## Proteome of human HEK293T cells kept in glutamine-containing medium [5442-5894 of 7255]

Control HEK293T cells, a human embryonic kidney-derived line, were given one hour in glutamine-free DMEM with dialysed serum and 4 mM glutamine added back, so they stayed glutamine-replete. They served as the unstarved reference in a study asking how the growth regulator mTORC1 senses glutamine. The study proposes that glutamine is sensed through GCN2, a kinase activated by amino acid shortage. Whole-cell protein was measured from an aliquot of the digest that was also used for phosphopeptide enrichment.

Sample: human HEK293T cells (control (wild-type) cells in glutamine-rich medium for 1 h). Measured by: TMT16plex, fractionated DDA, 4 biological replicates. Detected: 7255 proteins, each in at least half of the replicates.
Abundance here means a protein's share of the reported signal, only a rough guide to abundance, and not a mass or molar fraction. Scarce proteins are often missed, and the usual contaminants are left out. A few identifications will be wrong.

| gene | protein name | abundance (ppm) |
| --- | --- | --- |
| ZFTRAF1 | Zinc finger TRAF-type-containing protein 1 | 11 |
| AVL9 | Late secretory pathway protein AVL9 homolog | 11 |
| MTFMT | Methionyl-tRNA formyltransferase, mitochondrial | 11 |
| LRRC8C | Volume-regulated anion channel subunit LRRC8C | 11 |
| ANKRD54 | Ankyrin repeat domain-containing protein 54 | 11 |
| TADA1 | Transcriptional adapter 1 | 11 |
| CBR3 | Carbonyl reductase [NADPH] 3 | 11 |
| KIF5A | Kinesin heavy chain isoform 5A | 11 |
| CCDC167 | Coiled-coil domain-containing protein 167 | 11 |
| DDX60 | Probable ATP-dependent RNA helicase DDX60 | 11 |
| ZNF460 | Zinc finger protein 460 | 11 |
| PTDSS1 | Phosphatidylserine synthase 1 | 11 |
| FSTL1 | Follistatin-related protein 1 | 11 |
| TMOD2 | Tropomodulin-2 | 11 |
| ZNF581 | Zinc finger protein 581 | 11 |
| SIX4 | Homeobox protein SIX4 | 11 |
| LDLR | Low-density lipoprotein receptor | 11 |
| POGLUT1 | Protein O-glucosyltransferase 1 | 11 |
| KATNAL1 | Katanin p60 ATPase-containing subunit A-like 1 | 11 |
| GRK6 | G protein-coupled receptor kinase 6 | 11 |
| RALB | Ras-related protein Ral-B | 11 |
| FOXO1 | Forkhead box protein O1 | 11 |
| BRD1 | Bromodomain-containing protein 1 | 11 |
| EAPP | E2F-associated phosphoprotein | 11 |
| ERGIC1 | Endoplasmic reticulum-Golgi intermediate compartment protein 1 | 11 |
| USP25 | Ubiquitin carboxyl-terminal hydrolase 25 | 11 |
| SPOP | Speckle-type POZ protein | 11 |
| ABL1 | Tyrosine-protein kinase ABL1 | 11 |
| APTX | Aprataxin | 11 |
| CDR2 | Cerebellar degeneration-related protein 2 | 10 |
| MCM9 | DNA helicase MCM9 | 10 |
| TAMM41 | Phosphatidate cytidylyltransferase, mitochondrial | 10 |
| EEF1AKMT1 | EEF1A lysine methyltransferase 1 | 10 |
| PMS1 | PMS1 protein homolog 1 | 10 |
| TRIM56 | E3 ubiquitin-protein ligase TRIM56 | 10 |
| COX7A2 | Cytochrome c oxidase subunit 7A2, mitochondrial | 10 |
| ZFYVE21 | Zinc finger FYVE domain-containing protein 21 | 10 |
| PLCB4 | 1-phosphatidylinositol 4,5-bisphosphate phosphodiesterase beta-4 | 10 |
| GNAQ | Guanine nucleotide-binding protein G(q) subunit alpha | 10 |
| TTL | Tubulin--tyrosine ligase | 10 |
| TAX1BP3 | Tax1-binding protein 3 | 10 |
| SYNGR1 | Synaptogyrin-1 | 10 |
| POU3F2 | POU domain, class 3, transcription factor 2 | 10 |
| CKAP2L | Cytoskeleton-associated protein 2-like | 10 |
| AMBRA1 | Activating molecule in BECN1-regulated autophagy protein 1 | 10 |
| OSTC | Oligosaccharyltransferase complex subunit OSTC | 10 |
| PCBD2 | Pterin-4-alpha-carbinolamine dehydratase 2 | 10 |
| RAB2B | Ras-related protein Rab-2B | 10 |
| PJA2 | E3 ubiquitin-protein ligase Praja-2 | 10 |
| LRCH3 | DISP complex protein LRCH3 | 10 |
| ARB2A | Cotranscriptional regulator ARB2A | 10 |
| DENND5B | DENN domain-containing protein 5B | 10 |
| KLHL25 | Kelch-like protein 25 | 10 |
| PHF2 | Lysine-specific demethylase PHF2 | 10 |
| RIOK3 | Serine/threonine-protein kinase RIO3 | 10 |
| OTULINL | Inactive ubiquitin thioesterase OTULINL | 10 |
| KCNJ8 | ATP-sensitive inward rectifier potassium channel 8 | 10 |
| WDR45 | WD repeat domain phosphoinositide-interacting protein 4 | 10 |
| CRADD | Death domain-containing protein CRADD | 10 |
| CHN1 | N-chimaerin | 10 |
| DOCK11 | Dedicator of cytokinesis protein 11 | 10 |
| HMG20B | SWI/SNF-related matrix-associated actin-dependent regulator of chromatin subfamily E member 1-related | 10 |
| SUSD5 | Sushi domain-containing protein 5 | 10 |
| RASA2 | Ras GTPase-activating protein 2 | 10 |
| CHML | Rab proteins geranylgeranyltransferase component A 2 | 10 |
| BUD23 | 18S rRNA (guanine-N(7))-methyltransferase | 10 |
| C18orf32 | UPF0729 protein C18orf32 | 10 |
| FAM241B | Protein FAM241B | 10 |
| RPUSD4 | Pseudouridylate synthase RPUSD4, mitochondrial | 10 |
| MED11 | Mediator of RNA polymerase II transcription subunit 11 | 10 |
| SNAPC4 | snRNA-activating protein complex subunit 4 | 10 |
| TMEM147 | BOS complex subunit TMEM147 | 10 |
| ZBTB33 | Transcriptional regulator Kaiso | 10 |
| SH3GL3 | Endophilin-A3 | 10 |
| FAM107B | Protein FAM107B | 10 |
| PTPN14 | Tyrosine-protein phosphatase non-receptor type 14 | 10 |
| DESI2 | Deubiquitinase DESI2 | 10 |
| RNF34 | E3 ubiquitin-protein ligase RNF34 | 10 |
| GCHFR | GTP cyclohydrolase 1 feedback regulatory protein | 10 |
| PPP1R11 | E3 ubiquitin-protein ligase PPP1R11 | 10 |
| PLEKHF2 | Pleckstrin homology domain-containing family F member 2 | 10 |
| FAM171A2 | Protein FAM171A2 | 10 |
| TSPAN31 | Tetraspanin-31 | 10 |
| PCGF5 | Polycomb group RING finger protein 5 | 10 |
| ATXN7L3B | Ataxin-7-like protein 3B | 10 |
| SPG7 | Mitochondrial inner membrane m-AAA protease component paraplegin | 10 |
| KCMF1 | E3 ubiquitin-protein ligase KCMF1 | 10 |
| IER3IP1 | Immediate early response 3-interacting protein 1 | 10 |
| LRP1 | Prolow-density lipoprotein receptor-related protein 1 | 10 |
| GAP43 | Neuromodulin | 10 |
| RLF | Zinc finger protein Rlf | 10 |
| CCDC186 | Coiled-coil domain-containing protein 186 | 10 |
| NCOA6 | Nuclear receptor coactivator 6 | 10 |
| MRPL52 | Large ribosomal subunit protein mL52 | 10 |
| FGFR1OP2 | FGFR1 oncogene partner 2 | 10 |
| FBXO9 | F-box only protein 9 | 10 |
| VANGL1 | Vang-like protein 1 | 10 |
| TENM3 | Teneurin-3 | 10 |
| WDR81 | WD repeat-containing protein 81 | 10 |
| GKAP1 | G kinase-anchoring protein 1 | 10 |
| PROSER1 | Proline and serine-rich protein 1 | 10 |
| AMDHD2 | N-acetylglucosamine-6-phosphate deacetylase | 10 |
| COMMD1 | COMM domain-containing protein 1 | 10 |
| AMER1 | APC membrane recruitment protein 1 | 10 |
| COQ7 | NADPH-dependent 3-demethoxyubiquinone 3-hydroxylase, mitochondrial | 9.9 |
| LYSMD2 | LysM and putative peptidoglycan-binding domain-containing protein 2 | 9.9 |
| TAPBP | Tapasin | 9.9 |
| BBS7 | BBSome complex member BBS7 | 9.9 |
| SHQ1 | Protein SHQ1 homolog | 9.9 |
| BACH1 | Transcription regulator protein BACH1 | 9.9 |
| AKAP11 | A-kinase anchor protein 11 | 9.9 |
| THEM4 | Acyl-coenzyme A thioesterase THEM4 | 9.9 |
| SLC7A6OS | Probable RNA polymerase II nuclear localization protein SLC7A6OS | 9.9 |
| SIRT6 | NAD-dependent protein deacylase sirtuin-6 | 9.9 |
| RAB27A | Ras-related protein Rab-27A | 9.9 |
| HECA | Headcase protein homolog | 9.9 |
| ELL | RNA polymerase II elongation factor ELL | 9.9 |
| AGGF1 | Angiogenic factor with G patch and FHA domains 1 | 9.9 |
| PAH | Phenylalanine-4-hydroxylase | 9.9 |
| MBNL2 | Muscleblind-like protein 2 | 9.8 |
| MINK1 | Misshapen-like kinase 1 | 9.8 |
| RECQL4 | ATP-dependent DNA helicase Q4 | 9.8 |
| MFGE8 | Lactadherin | 9.8 |
| VPS8 | Vacuolar protein sorting-associated protein 8 homolog | 9.8 |
| ITPR2 | Inositol 1,4,5-trisphosphate-gated calcium channel ITPR2 | 9.8 |
| MFSD5 | Molybdate-anion transporter | 9.7 |
| GOLGA1 | Golgin subfamily A member 1 | 9.7 |
| PNMA8A | Paraneoplastic antigen-like protein 8A | 9.7 |
| CEPT1 | Choline/ethanolaminephosphotransferase 1 | 9.7 |
| UBAC2 | Ubiquitin-associated domain-containing protein 2 | 9.7 |
| ATG12 | Ubiquitin-like protein ATG12 | 9.7 |
| RCOR2 | REST corepressor 2 | 9.7 |
| DAPK3 | Death-associated protein kinase 3 | 9.7 |
| PLAAT3 | Phospholipase A and acyltransferase 3 | 9.6 |
| STX2 | Syntaxin-2 | 9.6 |
| FERMT1 | Fermitin family homolog 1 | 9.6 |
| ATAT1 | Alpha-tubulin N-acetyltransferase 1 | 9.6 |
| AFAP1 | Actin filament-associated protein 1 | 9.6 |
| PTPRG | Receptor-type tyrosine-protein phosphatase gamma | 9.6 |
| VMP1 | Vacuole membrane protein 1 | 9.6 |
| ABI2 | Abl interactor 2 | 9.6 |
| PLEKHM2 | Pleckstrin homology domain-containing family M member 2 | 9.6 |
| SLC30A1 | Proton-coupled zinc antiporter SLC30A1 | 9.6 |
| FHIP1B | FHF complex subunit HOOK-interacting protein 1B | 9.6 |
| TAP2 | Antigen peptide transporter 2 | 9.6 |
| MNT | Max-binding protein MNT | 9.6 |
| SIRT3 | NAD-dependent protein deacetylase sirtuin-3, mitochondrial | 9.6 |
| EPB41L1 | Band 4.1-like protein 1 | 9.6 |
| VPS26C | Vacuolar protein sorting-associated protein 26C | 9.5 |
| ZDHHC20 | Palmitoyltransferase ZDHHC20 | 9.5 |
| N4BP2 | NEDD4-binding protein 2 | 9.5 |
| MAN1A2 | Mannosyl-oligosaccharide 1,2-alpha-mannosidase IB | 9.5 |
| FANCA | Fanconi anemia group A protein | 9.5 |
| TYW3 | tRNA wybutosine-synthesizing protein 3 homolog | 9.5 |
| DHX35 | Probable ATP-dependent RNA helicase DHX35 | 9.5 |
| JADE1 | Protein Jade-1 | 9.5 |
| MAN1A1 | Mannosyl-oligosaccharide 1,2-alpha-mannosidase IA | 9.5 |
| WASHC2C | WASH complex subunit 2C | 9.4 |
| CENPS | Centromere protein S | 9.4 |
| RGS10 | Regulator of G-protein signaling 10 | 9.4 |
| PRR12 | Proline-rich protein 12 | 9.4 |
| IKBKB | Inhibitor of nuclear factor kappa-B kinase subunit beta | 9.4 |
| BNIP3 | BCL2/adenovirus E1B 19 kDa protein-interacting protein 3 | 9.4 |
| DPM3 | Dolichol-phosphate mannosyltransferase subunit 3 | 9.4 |
| CHMP6 | Charged multivesicular body protein 6 | 9.4 |
| COA4 | Cytochrome c oxidase assembly factor 4 homolog, mitochondrial | 9.4 |
| PANK2 | Pantothenate kinase 2, mitochondrial | 9.4 |
| NMI | N-myc-interactor | 9.4 |
| RRAS | Ras-related protein R-Ras | 9.4 |
| FAR2 | Fatty acyl-CoA reductase 2 | 9.3 |
| MKRN1 | E3 ubiquitin-protein ligase makorin-1 | 9.3 |
| CLK3 | Dual specificity protein kinase CLK3 | 9.3 |
| TEFM | Transcription elongation factor, mitochondrial | 9.3 |
| RNPC3 | RNA-binding region-containing protein 3 | 9.3 |
| XPA | DNA repair protein complementing XP-A cells | 9.2 |
| ZNF691 | Zinc finger protein 691 | 9.2 |
| DNMT3A | DNA (cytosine-5)-methyltransferase 3A | 9.2 |
| DIP2A | Disco-interacting protein 2 homolog A | 9.2 |
| SDC2 | Syndecan-2 | 9.2 |
| DNAJB2 | DnaJ homolog subfamily B member 2 | 9.2 |
| PIP4P1 | Type 1 phosphatidylinositol 4,5-bisphosphate 4-phosphatase | 9.2 |
| RAVER2 | Ribonucleoprotein PTB-binding 2 | 9.2 |
| GLT8D1 | Glycosyltransferase 8 domain-containing protein 1 | 9.2 |
| GSDME | Gasdermin-E | 9.2 |
| OXSM | 3-oxoacyl-[acyl-carrier-protein] synthase, mitochondrial | 9.2 |
| UXT | Protein UXT | 9.1 |
| CCDC88C | Protein Daple | 9.1 |
| METTL25 | Probable methyltransferase-like protein 25 | 9.1 |
| SZRD1 | SUZ RNA-binding domain-containing | 9.1 |
| NKX2-5 | Homeobox protein Nkx-2.5 | 9.1 |
| WWP2 | NEDD4-like E3 ubiquitin-protein ligase WWP2 | 9.1 |
| RERE | Arginine-glutamic acid dipeptide repeats protein | 9.1 |
| TUT1 | Speckle targeted PIP5K1A-regulated poly(A) polymerase | 9.1 |
| FKBPL | FK506-binding protein-like | 9.1 |
| NQO1 | NAD(P)H dehydrogenase [quinone] 1 | 9.1 |
| GSN | Gelsolin | 9.1 |
| MDK | Midkine | 9.1 |
| Mgu | Uroporphyrinogen-III synthase | 9.1 |
| EHD3 | EH domain-containing protein 3 | 9.1 |
| ZFYVE1 | Zinc finger FYVE domain-containing protein 1 | 9.1 |
| CARD19 | Caspase recruitment domain-containing protein 19 | 9.1 |
| TRAPPC10 | Trafficking protein particle complex subunit 10 | 9.1 |
| MAN2C1 | Alpha-mannosidase 2C1 | 9.1 |
| RFLNB | Refilin-B | 9 |
| OXCT1 | Succinyl-CoA:3-ketoacid coenzyme A transferase 1, mitochondrial | 9 |
| BCL9 | B-cell CLL/lymphoma 9 protein | 9 |
| SEPTIN10 | Septin-10 | 9 |
| CYB5R4 | Cytochrome b5 reductase 4 | 9 |
| ANKRD46 | Ankyrin repeat domain-containing protein 46 | 9 |
| SRR | Serine racemase | 9 |
| RAD9A | Cell cycle checkpoint control protein RAD9A | 9 |
| R3HDM1 | R3H domain-containing protein 1 | 9 |
| CLK1 | Dual specificity protein kinase CLK1 | 9 |
| MEIS1 | Homeobox protein Meis1 | 9 |
| PON2 | Serum paraoxonase/arylesterase 2 | 9 |
| TM2D3 | TM2 domain-containing protein 3 | 9 |
| GIT2 | ARF GTPase-activating protein GIT2 | 9 |
| TAF5L | TAF5-like RNA polymerase II p300/CBP-associated factor-associated factor 65 kDa subunit 5L | 8.9 |
| TBC1D1 | TBC1 domain family member 1 | 8.9 |
| SLC17A5 | Sialin | 8.9 |
| KBTBD11 | Kelch repeat and BTB domain-containing protein 11 | 8.9 |
| WDR53 | WD repeat-containing protein 53 | 8.9 |
| DEF6 | Differentially expressed in FDCP 6 homolog | 8.9 |
| DGKE | Diacylglycerol kinase epsilon | 8.9 |
| IRF2 | Interferon regulatory factor 2 | 8.9 |
| SREBF2 | Sterol regulatory element-binding protein 2 | 8.9 |
| MARK1 | Serine/threonine-protein kinase MARK1 | 8.9 |
| ARHGEF26 | Rho guanine nucleotide exchange factor 26 | 8.9 |
| ACADS | Short-chain specific acyl-CoA dehydrogenase, mitochondrial | 8.9 |
| GYG2 | Glycogenin-2 | 8.9 |
| TFPT | TCF3 fusion partner | 8.9 |
| ASAP3 | Arf-GAP with SH3 domain, ANK repeat and PH domain-containing protein 3 | 8.9 |
| DAAM1 | Disheveled-associated activator of morphogenesis 1 | 8.9 |
| MACO1 | Macoilin | 8.8 |
| ITPR1 | Inositol 1,4,5-trisphosphate-gated calcium channel ITPR1 | 8.8 |
| ZNF121 | Zinc finger protein 121 | 8.8 |
| TBC1D10A | TBC1 domain family member 10A | 8.8 |
| GLIPR2 | Golgi-associated plant pathogenesis-related protein 1 | 8.8 |
| CDT1 | DNA replication factor Cdt1 | 8.8 |
| FAM98C | Protein FAM98C | 8.8 |
| IRAK2 | Interleukin-1 receptor-associated kinase-like 2 | 8.8 |
| ZBTB11 | Zinc finger and BTB domain-containing protein 11 | 8.8 |
| HABP4 | Intracellular hyaluronan-binding protein 4 | 8.8 |
| D2HGDH | D-2-hydroxyglutarate dehydrogenase, mitochondrial | 8.8 |
| UBXN8 | UBX domain-containing protein 8 | 8.8 |
| MGRN1 | E3 ubiquitin-protein ligase MGRN1 | 8.8 |
| STX6 | Syntaxin-6 | 8.8 |
| CENPP | Centromere protein P | 8.8 |
| CAPG | Macrophage-capping protein | 8.8 |
| MVB12A | Multivesicular body subunit 12A | 8.8 |
| RUFY2 | RUN and FYVE domain-containing protein 2 | 8.7 |
| CDO1 | Cysteine dioxygenase type 1 | 8.7 |
| ZBTB40 | Zinc finger and BTB domain-containing protein 40 | 8.7 |
| FOXO3 | Forkhead box protein O3 | 8.7 |
| POLR2I | DNA-directed RNA polymerase II subunit RPB9 | 8.7 |
| GALK2 | N-acetylgalactosamine kinase | 8.7 |
| PALM3 | Paralemmin-3 | 8.7 |
| OTUB2 | Ubiquitin thioesterase OTUB2 | 8.7 |
| TANC1 | Protein TANC1 | 8.7 |
| PATZ1 | POZ-, AT hook-, and zinc finger-containing protein 1 | 8.7 |
| STBD1 | Starch-binding domain-containing protein 1 | 8.7 |
| KLHL15 | Kelch-like protein 15 | 8.7 |
| AP1G2 | AP-1 complex subunit gamma-like 2 | 8.7 |
| TAF1B | TATA box-binding protein-associated factor RNA polymerase I subunit B | 8.6 |
| YIPF3 | Protein YIPF3 | 8.6 |
| TRAPPC9 | Trafficking protein particle complex subunit 9 | 8.6 |
| MED6 | Mediator of RNA polymerase II transcription subunit 6 | 8.6 |
| PPP1R13B | Apoptosis-stimulating of p53 protein 1 | 8.6 |
| CTSL | Procathepsin L | 8.6 |
| NPAT | Protein NPAT | 8.6 |
| GCA | Grancalcin | 8.6 |
| ZCCHC17 | Zinc finger CCHC domain-containing protein 17 | 8.6 |
| BAP1 | Ubiquitin carboxyl-terminal hydrolase BAP1 | 8.6 |
| CDYL | Chromodomain Y-like protein | 8.6 |
| SNX33 | Sorting nexin-33 | 8.6 |
| ENDOD1 | Endonuclease domain-containing 1 protein | 8.6 |
| PMFBP1 | Polyamine-modulated factor 1-binding protein 1 | 8.6 |
| GNB1L | Guanine nucleotide-binding protein subunit beta-like protein 1 | 8.6 |
| TMSB10 | Thymosin beta-10 | 8.6 |
| CEP192 | Centrosomal protein of 192 kDa | 8.6 |
| LPGAT1 | Acyl-CoA:lysophosphatidylglycerol acyltransferase 1 | 8.6 |
| HRAS | GTPase HRas | 8.6 |
| ALDH1L2 | Mitochondrial 10-formyltetrahydrofolate dehydrogenase | 8.6 |
| ANGEL1 | Protein angel homolog 1 | 8.6 |
| SLC20A2 | Sodium-dependent phosphate transporter 2 | 8.5 |
| CDS2 | Phosphatidate cytidylyltransferase 2 | 8.5 |
| SLC25A17 | Peroxisomal membrane protein PMP34 | 8.5 |
| SIPA1L3 | Signal-induced proliferation-associated 1-like protein 3 | 8.5 |
| RUFY3 | Protein RUFY3 | 8.5 |
| TMCO6 | Transmembrane and coiled-coil domain-containing protein 6 | 8.5 |
| ZSCAN21 | Zinc finger and SCAN domain-containing protein 21 | 8.5 |
| INIP | SOSS complex subunit C | 8.5 |
| CD46 | Membrane cofactor protein | 8.5 |
| CRBN | Protein cereblon | 8.4 |
| CASP8AP2 | CASP8-associated protein 2 | 8.4 |
| BNIP2 | BCL2/adenovirus E1B 19 kDa protein-interacting protein 2 | 8.4 |
| TADA2B | Transcriptional adapter 2-beta | 8.4 |
| ZBTB8OS | Protein archease | 8.4 |
| CLDND1 | Claudin domain-containing protein 1 | 8.4 |
| VPS13D | Intermembrane lipid transfer protein VPS13D | 8.4 |
| LDAH | Lipid droplet-associated hydrolase | 8.4 |
| ID4 | DNA-binding protein inhibitor ID-4 | 8.4 |
| RAP1A | Ras-related protein Rap-1A | 8.4 |
| MEX3A | RNA-binding protein MEX3A | 8.4 |
| PIGG | GPI ethanolamine phosphate transferase 2, catalytic subunit | 8.4 |
| TMEM11 | Transmembrane protein 11, mitochondrial | 8.4 |
| RP9 | Retinitis pigmentosa 9 protein | 8.4 |
| ESRRA | Steroid hormone receptor ERR1 | 8.4 |
| NDOR1 | NADPH-dependent diflavin oxidoreductase 1 | 8.3 |
| BRAF | Serine/threonine-protein kinase B-raf | 8.3 |
| SIPA1 | Signal-induced proliferation-associated protein 1 | 8.3 |
| ADAM15 | Disintegrin and metalloproteinase domain-containing protein 15 | 8.3 |
| PEAK1 | Inactive tyrosine-protein kinase PEAK1 | 8.3 |
| EMB | Embigin | 8.3 |
| SYNJ2 | Synaptojanin-2 | 8.3 |
| MTERF4 | Transcription termination factor 4, mitochondrial | 8.3 |
| NCS1 | Neuronal calcium sensor 1 | 8.3 |
| RFXAP | Regulatory factor X-associated protein | 8.3 |
| TBC1D20 | TBC1 domain family member 20 | 8.3 |
| DCTD | Deoxycytidylate deaminase | 8.2 |
| GJA1 | Gap junction alpha-1 protein | 8.2 |
| INO80E | INO80 complex subunit E | 8.2 |
| LONRF2 | LON peptidase N-terminal domain and RING finger protein 2 | 8.2 |
| WWOX | WW domain-containing oxidoreductase | 8.1 |
| EGFR | Epidermal growth factor receptor | 8.1 |
| C7orf25 | UPF0415 protein C7orf25 | 8.1 |
| CIB1 | Calcium and integrin-binding protein 1 | 8.1 |
| MNX1 | Motor neuron and pancreas homeobox protein 1 | 8.1 |
| CDC37L1 | Hsp90 co-chaperone Cdc37-like 1 | 8.1 |
| GABPB1 | GA-binding protein subunit beta-1 | 8.1 |
| FIS1 | Mitochondrial fission 1 protein | 8.1 |
| ESCO2 | N-acetyltransferase ESCO2 | 8.1 |
| XYLB | Xylulose kinase | 8.1 |
| APOL2 | Apolipoprotein L2 | 8.1 |
| MGAT1 | Alpha-1,3-mannosyl-glycoprotein 2-beta-N-acetylglucosaminyltransferase | 8 |
| SSBP3 | Single-stranded DNA-binding protein 3 | 8 |
| WDR37 | WD repeat-containing protein 37 | 8 |
| MAU2 | MAU2 chromatid cohesion factor homolog | 8 |
| ZNF483 | Zinc finger protein 483 | 8 |
| ISG20L2 | Interferon-stimulated 20 kDa exonuclease-like 2 | 8 |
| LENG1 | Leukocyte receptor cluster member 1 | 8 |
| ZNF518B | Zinc finger protein 518B | 8 |
| MED13 | Mediator of RNA polymerase II transcription subunit 13 | 8 |
| MCRS1 | Microspherule protein 1 | 8 |
| ZDBF2 | DBF4-type zinc finger-containing protein 2 | 8 |
| TMEM38B | Trimeric intracellular cation channel type B | 8 |
| TMEM126B | Complex I assembly factor TMEM126B, mitochondrial | 8 |
| AP4B1 | AP-4 complex subunit beta-1 | 8 |
| B4GALT1 | Beta-1,4-galactosyltransferase 1 | 8 |
| MIGA1 | Mitoguardin 1 | 7.9 |
| SIKE1 | Suppressor of IKBKE 1 | 7.9 |
| SERF1A | Small EDRK-rich factor 1 | 7.9 |
| ZNF217 | Zinc finger protein 217 | 7.9 |
| PDSS1 | All trans-polyprenyl-diphosphate synthase PDSS1 | 7.9 |
| ITGA2 | Integrin alpha-2 | 7.9 |
| WDR47 | WD repeat-containing protein 47 | 7.9 |
| B3GALT6 | Beta-1,3-galactosyltransferase 6 | 7.9 |
| TTLL4 | Tubulin monoglutamylase TTLL4 | 7.9 |
| ARHGAP21 | Rho GTPase-activating protein 21 | 7.9 |
| PFKFB3 | 6-phosphofructo-2-kinase/fructose-2,6-bisphosphatase 3 | 7.9 |
| CRTC3 | CREB-regulated transcription coactivator 3 | 7.9 |
| CCDC174 | Coiled-coil domain-containing protein 174 | 7.9 |
| FAM169A | Soluble lamin-associated protein of 75 kDa | 7.9 |
| INPP1 | Inositol polyphosphate 1-phosphatase | 7.9 |
| CERS1 | Ceramide synthase 1 | 7.8 |
| PEX13 | Peroxisomal membrane protein PEX13 | 7.8 |
| DDRGK1 | DDRGK domain-containing protein 1 | 7.8 |
| CRCP | DNA-directed RNA polymerase III subunit RPC9 | 7.8 |
| SEZ6L2 | Seizure 6-like protein 2 | 7.8 |
| VMA12 | Vacuolar ATPase assembly protein VMA12 | 7.8 |
| RC3H2 | Roquin-2 | 7.8 |
| MRPS21 | Small ribosomal subunit protein bS21m | 7.8 |
| ABCC4 | ATP-binding cassette sub-family C member 4 | 7.8 |
| B3GLCT | Beta-1,3-glucosyltransferase | 7.8 |
| DEPDC1 | DEP domain-containing protein 1A | 7.8 |
| ENOSF1 | Mitochondrial enolase superfamily member 1 | 7.8 |
| IFT172 | Intraflagellar transport protein 172 homolog | 7.8 |
| NAGLU | Alpha-N-acetylglucosaminidase | 7.8 |
| ESRP2 | Epithelial splicing regulatory protein 2 | 7.7 |
| ENTR1 | Endosome-associated-trafficking regulator 1 | 7.7 |
| RAPGEF2 | Rap guanine nucleotide exchange factor 2 | 7.7 |
| P4HTM | Transmembrane prolyl 4-hydroxylase | 7.7 |
| TSC22D2 | TSC22 domain family protein 2 | 7.7 |
| ARSA | Arylsulfatase A | 7.7 |
| ASPM | Abnormal spindle-like microcephaly-associated protein | 7.7 |
| PANX1 | Pannexin-1 | 7.7 |
| TTYH3 | Protein tweety homolog 3 | 7.7 |
| PRKD1 | Serine/threonine-protein kinase D1 | 7.7 |
| CST3 | Cystatin-C | 7.7 |
| KIAA0930 | Uncharacterized protein KIAA0930 | 7.7 |
| SECISBP2L | Selenocysteine insertion sequence-binding protein 2-like | 7.7 |
| DFFB | DNA fragmentation factor subunit beta | 7.7 |
| MBD2 | Methyl-CpG-binding domain protein 2 | 7.7 |
| C9orf72 | Guanine nucleotide exchange factor C9orf72 | 7.6 |
| SGPP1 | Sphingosine-1-phosphate phosphatase 1 | 7.6 |
| GGT7 | Glutathione hydrolase 7 | 7.6 |
| SLC1A3 | Excitatory amino acid transporter 1 | 7.6 |
| GPCPD1 | Glycerophosphocholine phosphodiesterase GPCPD1 | 7.6 |
| TSTD2 | Thiosulfate sulfurtransferase/rhodanese-like domain-containing protein 2 | 7.6 |
| THAP11 | THAP domain-containing protein 11 | 7.6 |
| RNF167 | E3 ubiquitin-protein ligase RNF167 | 7.6 |
| CIBAR1 | CBY1-interacting BAR domain-containing protein 1 | 7.6 |
| ANKRD11 | Ankyrin repeat domain-containing protein 11 | 7.6 |
| BLOC1S3 | Biogenesis of lysosome-related organelles complex 1 subunit 3 | 7.6 |
| PRTFDC1 | Phosphoribosyltransferase domain-containing protein 1 | 7.6 |
| CCDC15 | Coiled-coil domain-containing protein 15 | 7.6 |
| CCDC85B | Coiled-coil domain-containing protein 85B | 7.6 |
| MED7 | Mediator of RNA polymerase II transcription subunit 7 | 7.6 |
| PEDS1 | Plasmanylethanolamine desaturase 1 | 7.5 |
| ADAT3 | Probable inactive tRNA-specific adenosine deaminase-like protein 3 | 7.5 |
| SOWAHC | Ankyrin repeat domain-containing protein SOWAHC | 7.5 |
| CHCHD4 | Mitochondrial intermembrane space import and assembly protein 40 | 7.5 |
| RPS6KC1 | Ribosomal protein S6 kinase delta-1 | 7.5 |
| MAPKAPK2 | MAP kinase-activated protein kinase 2 | 7.5 |
| C1orf21 | Uncharacterized protein C1orf21 | 7.5 |
| ELAVL2 | ELAV-like protein 2 | 7.5 |
| RAB5B | Ras-related protein Rab-5B | 7.5 |
| COX18 | Cytochrome c oxidase assembly protein COX18, mitochondrial | 7.5 |
| SCYL3 | Protein-associating with the carboxyl-terminal domain of ezrin | 7.5 |
| UEVLD | Ubiquitin-conjugating enzyme E2 variant 3 | 7.5 |
| ACSS2 | Acetyl-coenzyme A synthetase, cytoplasmic | 7.5 |
| TMEM223 | Transmembrane protein 223 | 7.5 |
| PTBP3 | Polypyrimidine tract-binding protein 3 | 7.5 |
| GPRC5C | G-protein coupled receptor family C group 5 member C | 7.5 |
| SLC12A7 | Solute carrier family 12 member 7 | 7.5 |
| THBS1 | Thrombospondin-1 | 7.5 |
| ALKBH7 | Alpha-ketoglutarate-dependent dioxygenase alkB homolog 7, mitochondrial | 7.5 |
| EPCAM | Epithelial cell adhesion molecule | 7.5 |
| ELF1 | ETS-related transcription factor Elf-1 | 7.5 |
| ELP5 | Elongator complex protein 5 | 7.4 |
| CHMP1B | Charged multivesicular body protein 1b | 7.4 |
| WDR19 | WD repeat-containing protein 19 | 7.4 |
| RTN2 | Reticulon-2 | 7.4 |
| SLITRK5 | SLIT and NTRK-like protein 5 | 7.4 |
| RNF121 | E3 ubiquitin ligase RNF121 | 7.4 |
| METTL18 | Histidine protein methyltransferase 1 homolog | 7.4 |
| NAXD | ATP-dependent (S)-NAD(P)H-hydrate dehydratase | 7.4 |
| NAV2 | Neuron navigator 2 | 7.4 |
| TRMO | tRNA (adenine(37)-N6)-methyltransferase | 7.4 |
| TUBGCP5 | Gamma-tubulin complex component 5 | 7.3 |
| ETAA1 | Ewing's tumor-associated antigen 1 | 7.3 |
| VAV2 | Guanine nucleotide exchange factor VAV2 | 7.3 |
| GTF3A | Transcription factor IIIA | 7.3 |
| TMEM179B | Transmembrane protein 179B | 7.3 |
| ALMS1 | Centrosome-associated protein ALMS1 | 7.3 |
| APOBEC3F | DNA dC->dU-editing enzyme APOBEC-3F | 7.3 |
| PRAF2 | PRA1 family protein 2 | 7.3 |
| LIMD2 | LIM domain-containing protein 2 | 7.3 |
| SFXN3 | Sideroflexin-3 | 7.3 |
| CCP110 | Centriolar coiled-coil protein of 110 kDa | 7.3 |
| PIGO | GPI ethanolamine phosphate transferase 3, catalytic subunit | 7.3 |
| GALNS | N-acetylgalactosamine-6-sulfatase | 7.2 |
| CPE | Carboxypeptidase E | 7.2 |